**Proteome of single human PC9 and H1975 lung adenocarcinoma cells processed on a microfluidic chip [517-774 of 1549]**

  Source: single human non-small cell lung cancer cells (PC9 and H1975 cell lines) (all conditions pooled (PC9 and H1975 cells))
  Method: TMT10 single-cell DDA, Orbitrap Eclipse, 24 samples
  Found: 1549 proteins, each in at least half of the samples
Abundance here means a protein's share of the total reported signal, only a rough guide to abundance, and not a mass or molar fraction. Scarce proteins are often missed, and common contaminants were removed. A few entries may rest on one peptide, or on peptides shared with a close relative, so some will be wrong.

ATP5MC3 (ATP synthase F(0) complex subunit C3, mitochondrial) [P48201]: 420 ppm; MAP1B (Microtubule-associated protein 1B) [P46821]: 420 ppm; AP1B1 (AP-1 complex subunit beta-1) [Q10567]: 420 ppm; DYNLL1 (Dynein light chain 1, cytoplasmic) [P63167]: 410 ppm; PSMC6 (26S proteasome regulatory subunit 10B) [P62333]: 410 ppm; ENSA (Alpha-endosulfine) [O43768]: 410 ppm; EIF3L (Eukaryotic translation initiation factor 3 subunit L) [Q9Y262]: 410 ppm; GLOD4 (Glyoxalase domain-containing protein 4) [Q9HC38]: 410 ppm; DNM2 (Dynamin-2) [P50570]: 410 ppm; UQCRFS1 (Cytochrome b-c1 complex subunit Rieske, mitochondrial) [P47985]: 410 ppm; ADH5 (Alcohol dehydrogenase class-3) [P11766]: 410 ppm; COPB2 (Coatomer subunit beta') [P35606]: 410 ppm; HINT1 (Adenosine 5'-monophosphoramidase HINT1) [P49773]: 400 ppm; VAPB (Vesicle-associated membrane protein-associated protein B/C) [O95292]: 400 ppm; PSMA6 (Proteasome subunit alpha type-6) [P60900]: 400 ppm; FKBP3 (Peptidyl-prolyl cis-trans isomerase FKBP3) [Q00688]: 400 ppm; DCTN2 (Dynactin subunit 2) [Q13561]: 400 ppm; ALDH3A1 (Aldehyde dehydrogenase, dimeric NADP-preferring) [P30838]: 400 ppm; PSMD6 (26S proteasome non-ATPase regulatory subunit 6) [Q15008]: 400 ppm.
PTMS (Parathymosin) [P20962]: 390 ppm; LMNB2 (Lamin-B2) [Q03252]: 390 ppm; ADSS2 (Adenylosuccinate synthetase isozyme 2) [P30520]: 390 ppm; NARS1 (Asparagine--tRNA ligase, cytoplasmic) [O43776]: 390 ppm; ACTR2 (Actin-related protein 2) [P61160]: 390 ppm; PSMA2 (Proteasome subunit alpha type-2) [P25787]: 390 ppm; EIF3J (Eukaryotic translation initiation factor 3 subunit J) [O75822]: 390 ppm; PFDN6 (Prefoldin subunit 6) [O15212]: 390 ppm; CACYBP (Calcyclin-binding protein) [Q9HB71]: 390 ppm; TUBB3 (Tubulin beta-3 chain) [Q13509]: 390 ppm; MAT2A (S-adenosylmethionine synthase isoform type-2) [P31153]: 390 ppm; BSG (Basigin) [P35613]: 390 ppm; AIMP1 (Aminoacyl tRNA synthase complex-interacting multifunctional protein 1) [Q12904]: 390 ppm; RPL27A (Large ribosomal subunit protein uL15) [P46776]: 380 ppm; ASS1 (Argininosuccinate synthase) [P00966]: 380 ppm; ACAT1 (Acetyl-CoA acetyltransferase, mitochondrial) [P24752]: 380 ppm; ALDH9A1 (4-trimethylaminobutyraldehyde dehydrogenase) [P49189]: 380 ppm; TMED10 (Transmembrane emp24 domain-containing protein 10) [P49755]: 380 ppm; ANXA7 (Annexin A7) [P20073]: 380 ppm.
CRABP2 (Cellular retinoic acid-binding protein 2) [P29373]: 380 ppm; ADAR (Double-stranded RNA-specific adenosine deaminase) [P55265]: 380 ppm; LRRC59 (Leucine-rich repeat-containing protein 59) [Q96AG4]: 380 ppm; HYOU1 (Hypoxia up-regulated protein 1) [Q9Y4L1]: 380 ppm; HNRNPUL2 (Heterogeneous nuclear ribonucleoprotein U-like protein 2) [Q1KMD3]: 380 ppm; TES (Testin) [Q9UGI8]: 370 ppm; KPNB1 (Importin subunit beta-1) [Q14974]: 370 ppm; KIF5B (Kinesin-1 heavy chain) [P33176]: 370 ppm; KHDRBS1 (KH domain-containing, RNA-binding, signal transduction-associated protein 1) [Q07666]: 370 ppm; REEP5 (Receptor expression-enhancing protein 5) [Q00765]: 370 ppm; NUDT21 (Cleavage and polyadenylation specificity factor subunit 5) [O43809]: 370 ppm; PSMC1 (26S proteasome regulatory subunit 4) [P62191]: 360 ppm; SAFB (Scaffold attachment factor B1) [Q15424]: 360 ppm; DYNLL2 (Dynein light chain 2, cytoplasmic) [Q96FJ2]: 360 ppm; ATOX1 (Copper transport protein ATOX1) [O00244]: 360 ppm; MCM4 (DNA replication licensing factor MCM4) [P33991]: 360 ppm; DDB1 (DNA damage-binding protein 1) [Q16531]: 360 ppm; SERPINB6 (Serpin B6) [P35237]: 360 ppm; CSRP1 (Cysteine and glycine-rich protein 1) [P21291]: 360 ppm.
RPL19 (Large ribosomal subunit protein eL19) [P84098]: 360 ppm; LSM6 (U6 snRNA-associated Sm-like protein LSm6) [P62312]: 360 ppm; ARPC4 (Actin-related protein 2/3 complex subunit 4) [P59998]: 360 ppm; ACTR3 (Actin-related protein 3) [P61158]: 350 ppm; TACSTD2 (Tumor-associated calcium signal transducer 2) [P09758]: 350 ppm; HM13 (Signal peptide peptidase) [Q8TCT9]: 350 ppm; CAPZA1 (F-actin-capping protein subunit alpha-1) [P52907]: 350 ppm; ARCN1 (Coatomer subunit delta) [P48444]: 350 ppm; PSMB1 (Proteasome subunit beta type-1) [P20618]: 350 ppm; FARSB (Phenylalanine--tRNA ligase beta subunit) [Q9NSD9]: 350 ppm; KPNA2 (Importin subunit alpha-1) [P52292]: 350 ppm; RPL29 (Large ribosomal subunit protein eL29) [P47914]: 350 ppm; DIAPH1 (Protein diaphanous homolog 1) [O60610]: 350 ppm; FXR1 (RNA-binding protein FXR1) [P51114]: 340 ppm; RHEB (GTP-binding protein Rheb) [Q15382]: 340 ppm; SARNP (SAP domain-containing ribonucleoprotein) [P82979]: 340 ppm; SYAP1 (Synapse-associated protein 1) [Q96A49]: 340 ppm; COMT (Catechol O-methyltransferase) [P21964]: 340 ppm; RPS20 (Small ribosomal subunit protein uS10) [P60866]: 340 ppm.
PSMA1 (Proteasome subunit alpha type-1) [P25786]: 340 ppm; LARS1 (Leucine--tRNA ligase, cytoplasmic) [Q9P2J5]: 340 ppm; OAT (Ornithine aminotransferase, mitochondrial) [P04181]: 340 ppm; S100A9 (Protein S100-A9) [P06702]: 330 ppm; DNAJB1 (DnaJ homolog subfamily B member 1) [P25685]: 330 ppm; APMAP (Adipocyte plasma membrane-associated protein) [Q9HDC9]: 330 ppm; ARPC2 (Actin-related protein 2/3 complex subunit 2) [O15144]: 330 ppm; HNRNPR (Heterogeneous nuclear ribonucleoprotein R) [O43390]: 330 ppm; COPB1 (Coatomer subunit beta) [P53618]: 330 ppm; MTA2 (Metastasis-associated protein MTA2) [O94776]: 330 ppm; AIMP2 (Aminoacyl tRNA synthase complex-interacting multifunctional protein 2) [Q13155]: 330 ppm; THRAP3 (Thyroid hormone receptor-associated protein 3) [Q9Y2W1]: 330 ppm; APRT (Adenine phosphoribosyltransferase) [P07741]: 330 ppm; UQCRC2 (Cytochrome b-c1 complex subunit 2, mitochondrial) [P22695]: 320 ppm; PREX2 (Phosphatidylinositol 3,4,5-trisphosphate-dependent Rac exchanger 2 protein) [Q70Z35]: 320 ppm, seen in 16 of 24; OTUB1 (Ubiquitin thioesterase OTUB1) [Q96FW1]: 320 ppm; QARS1 (Glutamine--tRNA ligase) [P47897]: 320 ppm; VPS29 (Vacuolar protein sorting-associated protein 29) [Q9UBQ0]: 320 ppm; EIF3H (Eukaryotic translation initiation factor 3 subunit H) [O15372]: 320 ppm.
SSBP1 (Single-stranded DNA-binding protein, mitochondrial) [Q04837]: 320 ppm; CKS1B (Cyclin-dependent kinases regulatory subunit 1) [P61024]: 320 ppm; G3BP1 (Ras GTPase-activating protein-binding protein 1) [Q13283]: 320 ppm; GCN1 (Stalled ribosome sensor GCN1) [Q92616]: 320 ppm; GANAB (Neutral alpha-glucosidase AB) [Q14697]: 320 ppm; NMT1 (Glycylpeptide N-tetradecanoyltransferase 1) [P30419]: 320 ppm; SUCLG2 (Succinate--CoA ligase [GDP-forming] subunit beta, mitochondrial) [Q96I99]: 320 ppm; DYNC1I2 (Cytoplasmic dynein 1 intermediate chain 2) [Q13409]: 310 ppm; TUBA4A (Tubulin alpha-4A chain) [P68366]: 310 ppm; PFDN5 (Prefoldin subunit 5) [Q99471]: 310 ppm; TARS1 (Threonine--tRNA ligase 1, cytoplasmic) [P26639]: 310 ppm; GLS (Glutaminase kidney isoform, mitochondrial) [O94925]: 310 ppm; LETM1 (Mitochondrial proton/calcium exchanger protein) [O95202]: 310 ppm; NT5E (5'-nucleotidase) [P21589]: 310 ppm; ACOT2 (Acyl-coenzyme A thioesterase 2, mitochondrial) [P49753]: 310 ppm; RPN2 (Dolichyl-diphosphooligosaccharide--protein glycosyltransferase subunit 2) [P04844]: 310 ppm; H1-4 (Histone H1.4) [P10412]: 310 ppm; RANGAP1 (Ran GTPase-activating protein 1) [P46060]: 310 ppm; GSS (Glutathione synthetase) [P48637]: 310 ppm.
NUCKS1 (Nuclear ubiquitous casein and cyclin-dependent kinase substrate 1) [Q9H1E3]: 310 ppm; GART (Trifunctional purine biosynthetic protein adenosine-3) [P22102]: 300 ppm; AIFM1 (Apoptosis-inducing factor 1, mitochondrial) [O95831]: 300 ppm; ATP5F1D (ATP synthase F(1) complex subunit delta, mitochondrial) [P30049]: 300 ppm; SCYL1 (N-terminal kinase-like protein) [Q96KG9]: 300 ppm; CHMP4B (Charged multivesicular body protein 4b) [Q9H444]: 300 ppm; DDX17 (Probable ATP-dependent RNA helicase DDX17) [Q92841]: 300 ppm; LRRFIP1 (Leucine-rich repeat flightless-interacting protein 1) [Q32MZ4]: 300 ppm; ENO3 (Beta-enolase) [P13929]: 300 ppm; PSMD14 (26S proteasome non-ATPase regulatory subunit 14) [O00487]: 300 ppm; DHX29 (ATP-dependent RNA helicase DHX29) [Q7Z478]: 300 ppm; CD59 (CD59 glycoprotein) [P13987]: 300 ppm; CDK1 (Cyclin-dependent kinase 1) [P06493]: 300 ppm, seen in 16 of 24; JPT2 (Jupiter microtubule associated homolog 2) [Q9H910]: 300 ppm; SAR1A (Small COPII coat GTPase SAR1A) [Q9NR31]: 300 ppm; DNAJA1 (DnaJ homolog subfamily A member 1) [P31689]: 300 ppm; RAB10 (Ras-related protein Rab-10) [P61026]: 300 ppm; CTSB (Cathepsin B) [P07858]: 290 ppm; ACSL4 (Long-chain-fatty-acid--CoA ligase 4) [O60488]: 290 ppm.
UBE2M (NEDD8-conjugating enzyme Ubc12) [P61081]: 290 ppm; PSMC4 (26S proteasome regulatory subunit 6B) [P43686]: 290 ppm; COX4I1 (Cytochrome c oxidase subunit 4 isoform 1, mitochondrial) [P13073]: 290 ppm; RPL13A (Large ribosomal subunit protein uL13) [P40429]: 290 ppm; MAPK1 (Mitogen-activated protein kinase 1) [P28482]: 290 ppm; EHD1 (EH domain-containing protein 1) [Q9H4M9]: 290 ppm; PDHA1 (Pyruvate dehydrogenase E1 component subunit alpha, somatic form, mitochondrial) [P08559]: 290 ppm; CBX5 (Chromobox protein homolog 5) [P45973]: 280 ppm; CAPNS1 (Calpain small subunit 1) [P04632]: 280 ppm; PACSIN2 (Protein kinase C and casein kinase substrate in neurons protein 2) [Q9UNF0]: 280 ppm; PYGL (Glycogen phosphorylase, liver form) [P06737]: 280 ppm; SF3B3 (Splicing factor 3B subunit 3) [Q15393]: 280 ppm; LARP1 (La-related protein 1) [Q6PKG0]: 280 ppm; TRIM25 (E3 ubiquitin/ISG15 ligase TRIM25) [Q14258]: 280 ppm; ARF5 (ADP-ribosylation factor 5) [P84085]: 280 ppm; IGF2BP3 (Insulin-like growth factor 2 mRNA-binding protein 3) [O00425]: 280 ppm; TRAP1 (Heat shock protein 75 kDa, mitochondrial) [Q12931]: 280 ppm; GSTK1 (Glutathione S-transferase kappa 1) [Q9Y2Q3]: 280 ppm; CPSF6 (Cleavage and polyadenylation specificity factor subunit 6) [Q16630]: 280 ppm.
NIT2 (Omega-amidase NIT2) [Q9NQR4]: 280 ppm; CTPS1 (CTP synthase 1) [P17812]: 280 ppm; COPG1 (Coatomer subunit gamma-1) [Q9Y678]: 280 ppm; USP14 (Ubiquitin carboxyl-terminal hydrolase 14) [P54578]: 270 ppm; EIF4E (Eukaryotic translation initiation factor 4E) [P06730]: 270 ppm; CKAP5 (Cytoskeleton-associated protein 5) [Q14008]: 270 ppm; CHD4 (Chromodomain-helicase-DNA-binding protein 4) [Q14839]: 270 ppm; USP5 (Ubiquitin carboxyl-terminal hydrolase 5) [P45974]: 270 ppm; HSD17B10 (3-hydroxyacyl-CoA dehydrogenase type-2) [Q99714]: 270 ppm; UPF1 (Regulator of nonsense transcripts 1) [Q92900]: 270 ppm; ALYREF (THO complex subunit 4) [Q86V81]: 270 ppm; HUWE1 (E3 ubiquitin-protein ligase HUWE1) [Q7Z6Z7]: 260 ppm; EPCAM (Epithelial cell adhesion molecule) [P16422]: 260 ppm; GTF2I (General transcription factor II-I) [P78347]: 260 ppm; PSMD7 (26S proteasome non-ATPase regulatory subunit 7) [P51665]: 260 ppm; PDHB (Pyruvate dehydrogenase E1 component subunit beta, mitochondrial) [P11177]: 260 ppm; ARPC5 (Actin-related protein 2/3 complex subunit 5) [O15511]: 260 ppm; CYCS (Cytochrome c) [P99999]: 260 ppm; SLIRP (SRA stem-loop-interacting RNA-binding protein, mitochondrial) [Q9GZT3]: 260 ppm.
NSUN2 (RNA cytosine C(5)-methyltransferase NSUN2) [Q08J23]: 260 ppm; PPID (Peptidyl-prolyl cis-trans isomerase D) [Q08752]: 260 ppm; CORO1C (Coronin-1C) [Q9ULV4]: 260 ppm; LAP3 (Cytosol aminopeptidase) [P28838]: 260 ppm; PSMD12 (26S proteasome non-ATPase regulatory subunit 12) [O00232]: 260 ppm; SOD2 (Superoxide dismutase [Mn], mitochondrial) [P04179]: 260 ppm; ILF2 (Interleukin enhancer-binding factor 2) [Q12905]: 260 ppm; SAP18 (Histone deacetylase complex subunit SAP18) [O00422]: 260 ppm; RAB14 (Ras-related protein Rab-14) [P61106]: 260 ppm; S100P (Protein S100-P) [P25815]: 250 ppm; CLIC4 (Chloride intracellular channel protein 4) [Q9Y696]: 250 ppm; EDF1 (Endothelial differentiation-related factor 1) [O60869]: 250 ppm; UBAP2L (Ubiquitin-associated protein 2-like) [Q14157]: 250 ppm; CD44 (CD44 antigen) [P16070]: 250 ppm; EIF2A (Eukaryotic translation initiation factor 2A) [Q9BY44]: 250 ppm; FTSJ3 (pre-rRNA 2'-O-ribose RNA methyltransferase FTSJ3) [Q8IY81]: 250 ppm; UQCRB (Cytochrome b-c1 complex subunit 7) [P14927]: 250 ppm; SNRPD2 (Small nuclear ribonucleoprotein Sm D2) [P62316]: 250 ppm; ATG3 (Ubiquitin-like-conjugating enzyme ATG3) [Q9NT62]: 250 ppm.
PSMD8 (26S proteasome non-ATPase regulatory subunit 8) [P48556]: 250 ppm; CAPZA2 (F-actin-capping protein subunit alpha-2) [P47755]: 250 ppm; TJP1 (Tight junction protein 1) [Q07157]: 240 ppm; ARPC3 (Actin-related protein 2/3 complex subunit 3) [O15145]: 240 ppm; FDPS (Farnesyl pyrophosphate synthase) [P14324]: 240 ppm; FARSA (Phenylalanine--tRNA ligase alpha subunit) [Q9Y285]: 240 ppm; SRRM2 (Serine/arginine repetitive matrix protein 2) [Q9UQ35]: 240 ppm; TOMM70 (Mitochondrial import receptor subunit TOM70) [O94826]: 240 ppm; DTYMK (Thymidylate kinase) [P23919]: 240 ppm; PSMD11 (26S proteasome non-ATPase regulatory subunit 11) [O00231]: 240 ppm; BUB3 (Mitotic checkpoint protein BUB3) [O43684]: 240 ppm; RPL15 (Large ribosomal subunit protein eL15) [P61313]: 240 ppm; ESD (S-formylglutathione hydrolase) [P10768]: 240 ppm; TBCB (Tubulin-folding cofactor B) [Q99426]: 240 ppm; RBM8A (RNA-binding protein 8A) [Q9Y5S9]: 240 ppm; EIF3K (Eukaryotic translation initiation factor 3 subunit K) [Q9UBQ5]: 240 ppm; ANPEP (Aminopeptidase N) [P15144]: 240 ppm; EIF3D (Eukaryotic translation initiation factor 3 subunit D) [O15371]: 240 ppm; STUB1 (E3 ubiquitin-protein ligase CHIP) [Q9UNE7]: 240 ppm.
HNRNPH2 (Heterogeneous nuclear ribonucleoprotein H2) [P55795]: 230 ppm; SNU13 (NHP2-like protein 1) [P55769]: 230 ppm; PGRMC1 (Membrane-associated progesterone receptor component 1) [O00264]: 230 ppm; ARHGAP10 (Rho GTPase-activating protein 10) [A1A4S6]: 230 ppm; PGM2 (Phosphopentomutase) [Q96G03]: 230 ppm; GSR (Glutathione reductase, mitochondrial) [P00390]: 230 ppm; NIBAN2 (Protein Niban 2) [Q96TA1]: 230 ppm; BLVRB (Flavin reductase (NADPH)) [P30043]: 230 ppm; ADRM1 (Proteasomal ubiquitin receptor ADRM1) [Q16186]: 230 ppm; NUP93 (Nuclear pore complex protein Nup93) [Q8N1F7]: 230 ppm; CCDC124 (Coiled-coil domain-containing protein 124) [Q96CT7]: 230 ppm; PITPNB (Phosphatidylinositol transfer protein beta isoform) [P48739]: 230 ppm; ZNF207 (BUB3-interacting and GLEBS motif-containing protein ZNF207) [O43670]: 230 ppm; ATP5PO (ATP synthase peripheral stalk subunit OSCP, mitochondrial) [P48047]: 230 ppm; ETF1 (Eukaryotic peptide chain release factor subunit 1) [P62495]: 230 ppm; CTBP2 (C-terminal-binding protein 2) [P56545]: 220 ppm, seen in 16 of 24; FAM3C (Protein FAM3C) [Q92520]: 220 ppm; PIPSL (Putative PIP5K1A and PSMD4-like protein) [A2A3N6]: 220 ppm; YKT6 (Synaptobrevin homolog YKT6) [O15498]: 220 ppm.
LGALS3 (Galectin-3) [P17931]: 220 ppm; ARHGAP1 (Rho GTPase-activating protein 1) [Q07960]: 220 ppm; EFTUD2 (116 kDa U5 small nuclear ribonucleoprotein component) [Q15029]: 220 ppm; ATP5PF (ATP synthase peripheral stalk subunit F6, mitochondrial) [P18859]: 220 ppm; COPS5 (COP9 signalosome complex subunit 5) [Q92905]: 220 ppm; FAM50A (Protein FAM50A) [Q14320]: 220 ppm; PFDN2 (Prefoldin subunit 2) [Q9UHV9]: 220 ppm; IFI16 (Gamma-interferon-inducible protein 16) [Q16666]: 220 ppm; ATP2A2 (Sarcoplasmic/endoplasmic reticulum calcium ATPase 2) [P16615]: 220 ppm; PSMD13 (26S proteasome non-ATPase regulatory subunit 13) [Q9UNM6]: 220 ppm; TRA2B (Transformer-2 protein homolog beta) [P62995]: 220 ppm; ABCF1 (ATP-binding cassette sub-family F member 1) [Q8NE71]: 220 ppm; ALDH7A1 (Alpha-aminoadipic semialdehyde dehydrogenase) [P49419]: 220 ppm; CTNNA1 (Catenin alpha-1) [P35221]: 220 ppm; ARF4 (ADP-ribosylation factor 4) [P18085]: 220 ppm; HMGN2 (Non-histone chromosomal protein HMG-17) [P05204]: 210 ppm; RPL18 (Large ribosomal subunit protein eL18) [Q07020]: 210 ppm; PDLIM7 (PDZ and LIM domain protein 7) [Q9NR12]: 210 ppm; REXO2 (Oligoribonuclease, mitochondrial) [Q9Y3B8]: 210 ppm.
ABCE1 (ATP-binding cassette sub-family E member 1) [P61221]: 210 ppm; HPCAL1 (Hippocalcin-like protein 1) [P37235]: 210 ppm; DSG2 (Desmoglein-2) [Q14126]: 210 ppm; SF3A1 (Splicing factor 3A subunit 1) [Q15459]: 210 ppm; ARF3 (ADP-ribosylation factor 3) [P61204]: 210 ppm; PUF60 (Poly(U)-binding-splicing factor PUF60) [Q9UHX1]: 210 ppm; MYOF (Myoferlin) [Q9NZM1]: 210 ppm; MYLK2 (Myosin light chain kinase 2, skeletal/cardiac muscle) [Q9H1R3]: 210 ppm, seen in 16 of 24; ATP5IF1 (ATPase inhibitor, mitochondrial) [Q9UII2]: 210 ppm; SCP2 (Sterol carrier protein 2) [P22307]: 200 ppm; TBRG4 (FAST kinase domain-containing protein 4) [Q969Z0]: 200 ppm.